## At2g45300 3-phosphoshikimate 1-carboxyvinyltransferase, chloroplastic in Arabidopsis thaliana [P05466]

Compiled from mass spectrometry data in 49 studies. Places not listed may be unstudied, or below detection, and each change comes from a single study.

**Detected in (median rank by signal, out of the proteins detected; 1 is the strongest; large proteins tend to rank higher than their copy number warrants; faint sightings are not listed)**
- seedling	#910 of 4300 (15 studies, middle half 630 to 1600)
- cultured cells	#940 of 3500 (3 studies, 460 to 1900)
- seedling (Arabidopsis thaliana with Actinacidiphila bryophytorum)	#870 of 2400 (1 study)
- seedling (Arabidopsis thaliana with Actinacidiphila cocklensis)	#880 of 2400 (1 study)
- root	#1600 of 5700 (6 studies, 920 to 3000)
- leaf	#1100 of 2600 (10 studies, middle half 770 to 1600)
- rosette	#1400 of 3100 (4 studies, 620 to 2000)
- leaf epidermis	#1500 of 3700 (1 study)
- whole plant	#1700 of 4600 (4 studies, 580 to 4900)
- cell suspension culture	#1900 of 4800 (1 study)
- shoot	#2000 of 4400 (5 studies, 880 to 2400)
- seed	#3200 of 7800 (1 study)
- leaf epidermis (Arabidopsis thaliana with Fusarium graminearum)	#2500 of 3600 (1 study)

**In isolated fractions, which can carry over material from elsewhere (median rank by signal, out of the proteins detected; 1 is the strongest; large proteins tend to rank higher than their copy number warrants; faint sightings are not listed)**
- hypocotyl, cytosol	#270 of 2900 (1 study)
- cell suspension culture, soluble fraction	#1800 of 6000 (1 study)

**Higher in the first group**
- leaves of 5-week-old Arabidopsis thaliana Col-0 plants | 8 h high light vs normal light, in deg1 mutant | quantified only in deg1 8 h HL (n=4)
- seeds of Arabidopsis thaliana accession Col-0 | imbibed (48 h) vs after-ripened seeds, monosomal fraction | 2.8x (n=3)
- whole seedlings of Arabidopsis thaliana Col-0 grown 3 days in the dark | 72 h white light vs 0 h (etiolated) | 1.6x (n=3)

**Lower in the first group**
- seeds of Arabidopsis thaliana accession Cvi-0 vs seeds of Arabidopsis thaliana accession Col-0 | Cvi-0 vs Col-0, imbibed seeds, monosomal fraction | 2x (n=3)
- Arabidopsis thaliana plants | carbon starvation vs control with carbon, in atg5 knockout | 1.8x (n=4)
- Arabidopsis thaliana plants | carbon starvation vs control with carbon, in atg7 knockout | 1.7x (n=4)
- Arabidopsis thaliana plants | carbon starvation vs control with carbon, in atg8 nine-gene mutant | 1.6x (n=4)

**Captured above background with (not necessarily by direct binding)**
- streptavidin pull-downs of biotinylated proteins from Arabidopsis thaliana seedlings | Turbo-FMT pull-down vs Turbo-YFP pull-down | 14x (n=3)